# LOC101253342 (F-ATPase gamma subunit), Solanum lycopersicum

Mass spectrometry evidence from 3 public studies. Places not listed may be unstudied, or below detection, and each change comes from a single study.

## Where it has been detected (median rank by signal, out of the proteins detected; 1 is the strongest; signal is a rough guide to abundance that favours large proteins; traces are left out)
- leaf	#47 of 2100 (1 study)
- stamen	#1000 of 2100 (1 study)

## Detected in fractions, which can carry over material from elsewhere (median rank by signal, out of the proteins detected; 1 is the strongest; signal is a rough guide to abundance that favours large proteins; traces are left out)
- phloem exudate	#520 of 1900 (1 study)